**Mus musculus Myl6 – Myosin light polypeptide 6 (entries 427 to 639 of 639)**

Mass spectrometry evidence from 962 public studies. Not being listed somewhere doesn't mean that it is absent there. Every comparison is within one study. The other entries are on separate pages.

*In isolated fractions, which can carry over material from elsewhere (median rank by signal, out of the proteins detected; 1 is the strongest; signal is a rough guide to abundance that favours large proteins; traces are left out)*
- brain endothelial cells, culture medium — rank 220 of 2000 (1 study)
- dermal fibroblasts, culture medium — rank 110 of 510 (3 studies, 100 to 470)
- primary hepatocytes, culture medium — rank 270 of 2900 (1 study)
- brain and spinal cord, myelin — rank 340 of 4400 (1 study)
- cultured cancer cell lines, extracellular vesicles — rank 190 of 1400 (1 study)
- B16-F10 cells, extracellular vesicles — rank 200 of 1500 (1 study)
- primary myoblasts, cytoplasm — rank 320 of 3800 (1 study)
- bone marrow-derived macrophages, culture medium — rank 180 of 1200 (1 study)
- Neuro-2a cells, soluble fraction — rank 180 of 1300 (1 study)
- mast cells, secretome — rank 96 of 340 (1 study)
- 3T3-J2 fibroblasts, culture medium — rank 170 of 1100 (1 study)
- blood plasma, extracellular vesicles — rank 210 of 1500 (3 studies, 110 to 380)
- mesothelial cells, cytosol — rank 360 of 4200 (1 study)
- tail tendon, soluble fraction — rank 280 of 2600 (1 study)
- pancreatic ductal adenocarcinoma cells, integrin adhesion complexes — rank 120 of 420 (1 study)
- spinal cord, insoluble fraction — rank 360 of 3800 (1 study)
- K7M2 cells, extracellular vesicles — rank 160 of 700 (1 study)
- MIN6 cells, culture medium — rank 210 of 1100 (1 study)
- macrophages, ribosomes — rank 240 of 1400 (1 study)
- embryonic fibroblasts, membranes — rank 390 of 3700 (1 study)
- J774 macrophages, light membranes — rank 360 of 3100 (1 study)
- pancreas, soluble fraction — rank 410 of 4000 (1 study)
- bone marrow c-Kit+ cells, culture medium — rank 210 of 1000 (1 study)
- dental epithelium, nucleus — rank 290 of 2000 (1 study)
- heart, mitochondria — rank 290 of 1900 (2 studies, 110 to 460)
- MC38 cells, culture medium — rank 280 of 1800 (1 study)
- T-cell blasts, exosomes — rank 390 of 3100 (1 study)
- tail tendon, high salt/SDS extract — rank 240 of 1100 (1 study)
- cytotoxic T cells, culture medium — rank 230 of 1000 (1 study)
- brain, peptide fraction (molecular weight cut-off filtrate) — rank 200 of 680 (1 study)
- testis, 80S ribosomes — rank 280 of 1400 (1 study)
- hepatic stellate cells, membranes — rank 480 of 3900 (1 study)
- RAW264.7 cells, culture medium — rank 200 of 680 (1 study)
- 4T1 cells, extracellular vesicles — rank 260 of 1100 (1 study)
- brain, myelin — rank 250 of 1000 (1 study)
- TKE2 cells, extracellular vesicles — rank 270 of 1200 (1 study)
- B16-F10 cells, protein aggregates — rank 300 of 1400 (1 study)
- embryonic stem cells, nucleus — rank 520 of 4200 (3 studies, 130 to 560)
- cortical cultures, culture medium (Mus musculus with Human alphaherpesvirus 1) — rank 410 of 2600 (1 study)
- neocortex, 80S ribosomes — rank 380 of 2200 (1 study)
- hepatic stellate cells, cytosol — rank 450 of 3100 (1 study)
- brain, pericentric heterochromatin — rank 440 of 2800 (1 study)
- embryonic stem cells, acid-extracted histones — rank 290 of 1200 (1 study)
- cortical cultures, culture medium — rank 430 of 2500 (1 study)
- inferior colliculus, synaptosome-enriched P2 fraction — rank 590 of 4700 (1 study)
- cerebellar neurons, axons — rank 290 of 1100 (1 study)
- cerebral cortex, cytosol — rank 800 of 8200 (1 study)
- cerebral cortex, synaptic membranes — rank 300 of 1100 (1 study)
- hippocampus, synaptosomes — rank 570 of 4000 (4 studies, 330 to 890)
- cerebellum, synaptic membranes — rank 510 of 3000 (1 study)
- B16-F1 cells, extracellular vesicles — rank 360 of 1500 (1 study)
- B16-F1R2 cells, extracellular vesicles — rank 370 of 1500 (1 study)
- embryonic fibroblasts, chromatin gradient fraction 4 — rank 410 of 1900 (1 study)
- liver, cytoplasm — rank 790 of 6600 (1 study)
- mesothelial cells, membranes — rank 770 of 6000 (1 study)
- cortical neurons, axons — rank 340 of 1100 (1 study)
- hepatocytes, culture medium — rank 380 of 1400 (1 study)
- skeletal muscle, cytosol — rank 400 of 1500 (1 study)
- bone marrow-derived macrophages, phagosomes — rank 480 of 2100 (1 study)
- liver, pericentric heterochromatin — rank 500 of 2100 (1 study)
- embryonic fibroblasts, chromatin gradient fraction 2 — rank 480 of 1900 (1 study)
- heart, membranes — rank 670 of 3800 (2 studies, 240 to 1100)
- brown adipose tissue, mitochondria — rank 720 of 4300 (1 study)
- hippocampus, soluble fraction — rank 430 of 1500 (1 study)
- lung, integral membranes — rank 530 of 2200 (1 study)
- liver, mitochondria — rank 540 of 2200 (2 studies, 520 to 550)
- neocortex, polysomes — rank 510 of 2000 (1 study)
- hippocampus, cytosol — rank 1000 of 7800 (1 study)
- embryonic fibroblasts, cytoplasm — rank 520 of 2000 (1 study)
- brain, synaptoneurosomes — rank 770 of 4300 (1 study)
- liver, membranes — rank 710 of 3500 (1 study)
- brain, membranes — rank 780 of 4000 (2 studies, 400 to 1200)
- urinary bladder, integral membranes — rank 530 of 1800 (1 study)
- cerebral cortex, synaptosomes — rank 1100 of 8100 (1 study)
- brain, nucleus — rank 690 of 3100 (1 study)
- brain, mitochondria — rank 660 of 2700 (2 studies, 630 to 680)
- pluripotent stem cells, chromatin — rank 960 of 5600 (1 study)
- spleen, integral membranes — rank 630 of 2200 (1 study)
- prefrontal cortex, synaptic membranes — rank 740 of 3100 (1 study)
- SCLC cells, extracellular vesicles — rank 650 of 2300 (1 study)
- embryonic stem cells, cytosol — rank 780 of 3300 (1 study)
- cortical neuron neurites, neurites — rank 940 of 4500 (1 study)
- dermal microvascular endothelial cells, extracellular vesicles — rank 810 of 3300 (1 study)
- synaptosomes — rank 780 of 3000 (1 study)
- hippocampus, synaptic membranes — rank 790 of 2900 (1 study)
- embryonic stem cells, chromatin — rank 980 of 3900 (4 studies, 890 to 1500)
- embryonic stem cells, nuclear extract — rank 1000 of 3800 (1 study)
- striatum, synaptosomes — rank 1500 of 7800 (1 study)
- brain microvessels, microvascular fragments — rank 1900 of 9100 (1 study)
- cerebral cortex, synaptoneurosomes — rank 1400 of 5500 (2 studies, 570 to 2300)
- C2C12 cells, nucleus — rank 1500 of 5800 (1 study)
- cortical neuron soma, soma — rank 1600 of 5800 (1 study)

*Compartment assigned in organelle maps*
- cytosol — RAW264.7 cells
- actin-binding proteins — primary neurons

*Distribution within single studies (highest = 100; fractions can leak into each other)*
- mesangial cells 100, podocytes 43, glomerular endothelial cells 21
- spleen 100, lung 83, kidney 47, skeletal muscle 46, down to cerebellum 37
- intestinal smooth muscle 100, intestinal villus 20, intestinal crypt (Paneth cell-enriched) 17
- lung 100, spleen 85, thymus 76, kidney 5
- kidney 100, liver 54, brain 51
- large intestine 100, stomach 93, kidney 36, lung 34, down to brain 8
- fractions of neural stem cells: cytosol 100, whole 65, nucleus 32
- fractions of 4T1 cells: blebbisomes 100, large extracellular vesicles 82, 2800 g pellet 72, motile vesicles 18, down to small extracellular vesicles 17

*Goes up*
- primary B cells from mouse lymph nodes; activated vs naive: 1.7-fold (n=3)
- sorted CD45-intermediate B220-intermediate IgM-negative pro- and pre-B cell precursors from bone marrow of mice; leukemia with heterozygous mutant IL7R vs control pro/pre-B cells: 1.7-fold (n=3)
- corpus callosum of mice; lysolecithin lesion at 14 dpi vs no injection: 1.6-fold (n=5)
- mouse E14Tg2a embryonic stem cells; serum/LIF steady state vs 2iL ground state: 1.5-fold (n=3)
- mouse CCE embryonic stem cells; Lsd1 knockout vs wild type: 1.3-fold (n=4)
- epididymal visceral white adipose tissue of mice; 8 weeks high-fat diet vs 8 weeks regular chow: 1.6-fold (n=5)
- epididymal visceral white adipose tissue of mice; 4 weeks high-fat diet then 4 weeks chow vs 8 weeks regular chow: 1.9-fold (n=5)
- mouse EPP2 pancreatic cancer cells with doxycycline-induced Cas9; Elp3 knockout vs control, both with 50 nM rapamycin: 1.5-fold (n=5)
- mouse EPP2 pancreatic cancer cells with doxycycline-induced Cas9; 50 nM rapamycin (40 h) vs DMSO in Ctu1 knockout cells: 1.8-fold (n=5)
- mouse EPP2 pancreatic cancer cells with doxycycline-induced Cas9; 50 nM rapamycin (40 h) vs DMSO in Elp3 knockout cells: 1.9-fold (n=5)
- heart tissue of mice; heterozygous Chchd10 mutant knock-in vs wild type: 2.2-fold (n=4)
- left ventricular cardiac tissue of six-month-old mice; desmin knock-out vs wild type: 1.6-fold (n=5)
- neutrophils differentiated from mouse Hoxb8 cells for 4 days vs mouse Hoxb8 cell-derived progenitors, before differentiation; day 4 neutrophils vs day 0 progenitors, control cells: 5-fold (n=3)
- inguinal white adipose tissue of adult male C57BL/6J mice; high-fat diet-induced obesity vs chow-fed control: 1.8-fold (n=5)
- kidney of adult mice; unilateral ureteral obstruction vs sham operation: 2.4-fold (n=5)
- liver of C57BL/6N-background mice; Apc/Smad4 intestinal cancer cachexia vs wild-type littermates, males: 1.3-fold (n=2)
- liver of BALB/c nude mice; SEKI melanoma xenograft cachexia vs tumour-free controls, females: 1.5-fold (n=2)
- liver of BALB/c nude mice; SEKI melanoma xenograft cachexia vs tumour-free controls, males: 1.4-fold (n=2)
- liver of male C57BL/6 mice; CCl4 vs olive oil control: 1.6-fold (n=3)
- liver of adult C57BL/6 mice; NRF1 knockout vs control: 2.7-fold (n=12)
- livers of adult female mice after 24 h fasting; hepatocyte Tsc1 knockout with RagA GTP vs wild type: 2.1-fold (n=4)
- liver of mice; advanced NASH (fibrotic) vs normal: 1.8-fold (n=8)
- liver of Ldlr-deficient mice; high-fat diet vs regular chow diet, 6 months: 1.6-fold (n=6)
- cytoplasmic fraction of livers from 3-month-old C57BL/6 mice; hepatocyte-specific Atg7 knockout vs control: 2.1-fold
- cytoplasmic fraction of livers from 3-month-old C57BL/6 mice; hepatocyte Atg7 knockout with p62 S351A vs control: 1.7-fold
- lung of mice; Bothrops jararaca venom (3 h) vs saline: 1.8-fold (n=6)
- mouse lung tumor-derived cells expressing Eml4-Alk variant 1; brigatinib vs DMSO: 3.4-fold (n=4)
- mouse lung tumor-derived cells expressing Eml4-Alk variant 1; lorlatinib vs DMSO: 3.4-fold (n=4)
- mouse lung tumor-derived cells expressing Eml4-Alk variant 3; lorlatinib vs DMSO: 2.8-fold (n=4)
- cultured primary mouse mast cells; IL-4 vs untreated: 1.7-fold (n=4)
- cultured primary mouse mast cells; IgE and IL-4 vs untreated: 1.8-fold (n=4)
- cultured primary mouse mast cells; IgE and IL-33 vs untreated: 1.6-fold (n=4)
- cultured primary mouse mast cells; IL-4 and IL-33 vs untreated: 1.7-fold (n=4)
- cultured primary mouse mast cells; IgE, IL-4 and IL-33 vs untreated: 1.6-fold (n=4)
- purified monocytic myeloid-derived suppressor cells differentiated ex vivo from bone marrow of C57BL/6 mice vs ex vivo differentiated bone marrow-derived myeloid cells of C57BL/6 mice cultured in B16F0-MCSF conditioned medium; monocytic MDSC vs TAM: 2.1-fold (n=3)
- oocytes isolated from mouse ovaries; postnatal day 5 vs day 2: 1.9-fold (n=6)
- retinas of young adult C57BL/6J mice raised in the dark until P28 then in cyclic light; rd10 retinal degeneration vs wild type: 1.6-fold (n=6)
- right ventricle of mice; Pkp2 conditional knockout vs control: 2.5-fold (n=5)
- right ventricle of adult mice; high-fat diet, L-NAME and chronic hypoxia vs standard chow diet: 1.6-fold (n=4)
- spleen of C57BL/6J mice; 4 weeks vs 1 week of age: 1.5-fold (n=10)
- superior mesenteric artery of 14-week-old mice; smooth muscle-specific LRP1 knockout vs wild type: 1.8-fold (n=4)
- testis of 11-month-old male mice; human aromatase overexpression (AROM+) vs wild type: 2.3-fold (n=3)

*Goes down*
- aorta of Ldlr-deficient mice; high-fat diet vs regular chow diet, 6 months: 1.8-fold (n=4)
- primary B cells from mouse lymph nodes, activated in culture; LPS + IL-4 stimulation vs naive: 3.8-fold (n=3)
- CD19+ B cells sorted from lymph nodes of adult C57BL/6 mice; LPS and IL-4 (24 h) vs naive: 3.2-fold (n=3)
- splenic CD23+ B cells from mice, purified and stimulated in vitro; TLR9 ligand added vs none, in wild-type B cells stimulated with anti-IgM and anti-CD40: 1.4-fold (n=4)
- splenic CD23+ B cells from mice, purified and stimulated in vitro; TLR9 ligand added vs none, in Rock1 knockout B cells stimulated with anti-IgM and anti-CD40: 1.4-fold (n=4)
- B cells purified from lymph nodes of adult C57BL/6 mice; anti-CD40 + IL-4 (40 h) vs naive: 1.8-fold (n=3)
- blood plasma of C57BL/6 (Black) mice; 5 days after Trypanosoma brucei brucei infection vs before infection, in control Black mice: 5.1-fold (n=4)
- blood plasma of haptoglobin-knockout mice; 5 days after Trypanosoma brucei brucei infection vs before infection, in haptoglobin-knockout mice: 4.5-fold (n=4)
- carotid artery and aortic vessel segments of ApoE-/- C57BL/6J mice on a high-fat diet after tandem stenosis surgery; unstable plaque vs healthy plaque-free artery: 2.2-fold (n=8)
- CD8+ T cells from wild-type mice; CD3/CD28 stimulation for 48 h vs not stimulated, Foxk1 knockout: 2.9-fold (n=4)
- decellularized extracellular matrix of colon from mice; DSS colitis day 80 vs healthy: 3.4-fold (n=5)
- EpCAM+ colonic epithelial cells sorted from distal colon of C57BL/6 mice; wild-type C. rodentium-attached cells (6 dpi) vs uninfected: 1.3-fold (n=3)
- EpCAM+ colonic epithelial cells sorted from distal colon of C57BL/6 mice; CRM12 C. rodentium-attached cells (6 dpi) vs uninfected: 1.4-fold (n=3)
- mouse embryonic fibroblasts and early iPSC colonies during reprogramming with Yamanaka factors; day 3 vs day 0 of reprogramming, CYLD-deficient: 2-fold (n=3)
- mouse CCE embryonic stem cells; catalytic-mutant LSD1 (A540E/K662A) rescue vs Lsd1 knockout: 1.5-fold (n=4)
- ribosome-associated proteins enriched by RAPIDASH from mouse E14 embryonic stem cells vs ribosome-containing sucrose cushion pellet from mouse E14 embryonic stem cells; RAPIDASH eluate vs sucrose cushion pellet: 1.8-fold (n=3)
- Percoll-purified mitochondria from hearts of mice; Polrmt knockout vs control: 1.9-fold (n=9)
- whole lenses of postnatal day 30 C57BL/6J mice vs whole lenses of postnatal day 1 C57BL/6J mice; postnatal day 30 vs postnatal day 1, wild type: 1.3-fold (n=3)
- ultrapure mitochondria isolated from liver of adult male C57BL/6N mice on a chow diet; IMT vs vehicle, both on a chow diet: 2.2-fold (n=3)
- matrix vesicles isolated from extracellular matrix of MC3T3-E1 mouse osteoblast cultures; day 21 vs day 7 of osteogenic differentiation: 1.6-fold (n=3)
- mouse embryonic fibroblast (MEF) cells; osmotic stress (sucrose 450 mosm/L, 24 h) vs control medium, both mock transfected: 1.7-fold (n=5)
- mouse embryonic fibroblast (MEF) cells; osmotic stress (sucrose 450 mosm/L, 24 h) vs control medium, both Bpgm knockdown: 1.7-fold (n=5)
- allograft tumors of mouse melanoma cells grown in C57BL/6 mice; Ndufs4 knockout vs non-targeting control: 2-fold (n=4)
- oocyte-like cells (mini-oocytes) induced in culture from mouse embryonic stem cells vs fully grown oocytes collected from ovaries of mice; 4F mini-oocytes (day 21) vs in vivo fully grown oocytes: 2.9-fold (n=3)
- phagosomes isolated from RAW264.7 mouse macrophages; IFN-γ activation vs resting: 2.6-fold (n=3)
- back skin of adult mice; zileuton vs vehicle gel, both with imiquimod: 1.7-fold (n=6)

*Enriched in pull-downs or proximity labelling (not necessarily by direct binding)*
- brain tissue of wild-type and R6/2 Huntington's disease model mice, co-immunoprecipitation; anti-RBM5 rabbit antibody pull-down vs no-antibody control, wild type: quantified only in WT RBM5 rabbit Ab (n=4)
- anti-GFP pull-downs from mouse CAD cells; GFP-Eps8 pull-down vs GFP alone, both untreated: 21-fold (n=5)
- anti-GFP pull-downs from mouse CAD cells; GFP-Eps8 pull-down vs GFP alone, both treated with 50 µM CK-666 for 1 h: 43-fold (n=5)
- GFP-trap pull-downs from mouse CAD cells; GFP-Eps8-deltaCAP pull-down vs GFP alone, both DMSO: 17-fold (n=4)
- co-immunoprecipitates from cultured mouse hippocampal neurons (DIV 20); alpha-adducin pull-down vs control IgG: quantified only in adducin bait (n=2)
- anti-GFP pull-downs from nuclear extracts of mouse E14 embryonic stem cells; Mta2-GFP pull-down vs untagged control pull-down: 2.1-fold (n=3, technical repeats)
- anti-FLAG pull-downs from Eif4a2-knockout mouse embryonic stem cells; FLAG-Eif4a2 PTC pull-down vs empty FLAG vector: 2.6-fold (n=3)
- anti-FLAG pull-downs from Hdac1/2 double-knockout mouse embryonic stem cells; wild-type HDAC1-Flag pull-down vs no-rescue control pull-down: 2.5-fold (n=4)
- anti-HDAC6 pull-downs from mouse fibroblast cells; HDAC6 pull-down in wild-type vs HDAC6 knockout cells, both treated with cytochalasin D: 24-fold (n=3)
- anti-HDAC6 pull-downs from mouse fibroblast cells; HDAC6 pull-down in wild-type vs HDAC6 knockout cells, both infected with influenza A virus: 7.9-fold (n=3)
- anti-HDAC6 pull-downs from mouse fibroblast cells; HDAC6 pull-down in wild-type vs HDAC6 knockout cells, both unstressed: 2.7-fold (n=3)
- TurboGFP-Trap pull-downs from mouse IBA brown pre-adipocyte cells with doxycycline-inducible tGFP constructs; TRIB3-tGFP pull-down vs tGFP alone: 3.2-fold (n=3)
- streptavidin pull-downs from mouse N2a cells stably expressing myc-APEX2-CCNF; APEX2-CCNF biotinylation with biotin-phenol vs without biotin-phenol: 11-fold (n=3)
- anti-FLAG pull-downs from conditionally immortalized mouse podocytes (hsMPs) expressing 3XFLAG-tagged protein; 3XFLAG-TAZ pull-down vs 3XFLAG-Ruby pull-down: 7.2-fold (n=5)
- nucleic acid affinity pull-downs from lysates of mouse RAW 264.7 macrophages; poly(A:U) vs poly(U): 3.9-fold (n=4)
- anti-KLF5 and control IgG immunoprecipitations from mouse trophoblast stem cells; KLF5 antibody pull-down vs IgG control: 3.9-fold (n=3)

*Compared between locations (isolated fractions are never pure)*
- extracellular vesicles from mouse 4T1 breast cancer cells; MoVes vs large EVs: 5.2-fold lower (n=3)
- Mus musculus bone marrow monocytes; CD11b-high vs CD11b-low precursors, both from control mice: 1.6-fold higher (n=4)
- Mus musculus brain; MDVs vs parental mitochondria, PINK1 wild-type: 6.4-fold higher (n=3)
- Mus musculus brain; MDVs vs parental mitochondria, PINK1 knockout: 3.9-fold higher (n=3)
- Mus musculus; brain capillary fraction vs whole brain lysate: 9.8-fold higher (n=4)
- Mus musculus; isolated brain endothelial cells vs full brain tissue: 2.8-fold higher (n=4)
- Mus musculus; GFP-positive interneurons vs GFP-negative cells, both sham: 5.8-fold lower (n=6)
- FACS-sorted cells from mouse embryonic stem cell-derived gastruloids; RFP-positive vs reporter-negative cells: 1.7-fold higher (n=3)
- laser-capture microdissected regions of mouse small intestine; crypt region (Paneth cell-enriched) vs smooth muscle: 5.8-fold lower (n=3)
- Mus musculus; kidney vs brain: 1.9-fold higher (n=2)
- Mus musculus nuclear extract; kidney vs liver, ZT4: 2.2-fold higher (n=3)
- Mus musculus nuclear extract; kidney vs liver, ZT7: 2-fold higher (n=3)
- hepatocytes sorted by CD73 and E-cadherin from mouse liver; lobule layer 8 vs lobule layer 1: 1.7-fold higher (n=5)
- Mus musculus; lung vs kidney: 19-fold higher (n=3)
- Mus musculus membranes; lung vs liver: 4.9-fold higher (n=3)
- Mus musculus nuclear extract; lung vs liver, ZT7: 6.6-fold higher (n=3)
- Mus musculus nuclear extract; lung vs liver, ZT10: 8.3-fold higher (n=3)
- Mus musculus; mesangial cells vs endothelial cells: 4.7-fold higher (n=5)
- mouse neural stem cells; nucleus vs cytosol: 3.2-fold lower (n=4)
- Mus musculus; sorted mast cells vs total peritoneal exudate cells: 1.7-fold higher (n=6)
- Mus musculus; podocytes vs endothelial cells: 1.9-fold higher (n=5)
- Mus musculus; outer nuclear layer vs photoreceptor segments, in control mice: 1.8-fold lower (n=6)
- Mus musculus; epithelial cell-enriched fraction vs whole jejunum tissue: 3.3-fold lower (n=9)

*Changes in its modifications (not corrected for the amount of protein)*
- S135 phosphorylation (Q60605): quiescent primary lung fibroblasts from mice, grown to confluence in culture; 450 mOsm/l medium vs 350 mOsm/l control, both at 37 °C: 1.4-fold lower (n=2)
- S57 phosphorylation (Q60605): quiescent primary lung fibroblasts from mice, grown to confluence in culture; 32 °C vs 37 °C, both in 350 mOsm/l medium: 1.6-fold lower (n=2)
- S57 phosphorylation (Q60605): mouse NIH3T3 cell clones stably expressing human Erk1; Erk1 R84S vs wild-type Erk1, both 1 day after plating: 9.1-fold higher (n=3)
- Y86 phosphotyrosine (Q60605): mouse NMuMG mammary epithelial cells stably expressing the indicated construct; Fgfr2 lacking exon 18 vs full-length Fgfr2: 1.8-fold lower (n=3)